## Heat shock protein beta-1 (HSPB1) in Canis lupus [P42929]

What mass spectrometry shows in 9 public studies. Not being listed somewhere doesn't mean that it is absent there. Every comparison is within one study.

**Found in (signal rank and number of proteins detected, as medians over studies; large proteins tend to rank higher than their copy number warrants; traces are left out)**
• mammary tumor | no. 34 of 2000 (1 study)
• endothelial colony-forming cells | no. 130 of 7200 (1 study)
• mammary gland stroma | no. 25 of 160 (1 study)
• SI-6 cells (Canis lupus familiaris with Influenza A virus) | no. 290 of 1300 (1 study)
• MDCK cells (Canis lupus familiaris with Influenza A virus) | no. 400 of 1300 (1 study)

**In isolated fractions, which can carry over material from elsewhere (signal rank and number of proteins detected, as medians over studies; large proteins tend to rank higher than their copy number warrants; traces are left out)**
• dog uterine stromal cells, extracellular vesicles | no. 170 of 2200 (1 study)
• cerebrospinal fluid, extracellular vesicles | no. 290 of 1300 (1 study)

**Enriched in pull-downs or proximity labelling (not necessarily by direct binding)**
• anti-GFP pull-downs from MDCK-C7 cells expressing tagged human claudins or GFP; claudin 7 pull-down vs GFP alone: 2.3× (n=4)
• streptavidin pull-downs of APEX2 proximity-labelled proteins from MDCK-II cells; Pals1-APEX2-EGFP (0 min) vs NES-APEX2 control: 2.3× (n=4)

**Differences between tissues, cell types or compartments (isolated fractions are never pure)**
• pooled cerebrospinal fluid from dogs; SEC fraction 3 (EV-enriched) vs intact CSF: 24× higher (n=3)
• pooled cerebrospinal fluid from dogs; SEC fraction 3 vs SEC fraction 4: 6.7× higher (n=3)
• pooled cerebrospinal fluid from dogs; SEC fraction 3 vs SEC fraction 5: 140× higher (n=3)
• gastrointestinal mucus from dogs; duodenum vs stomach: quantified only in Stomach (n=2)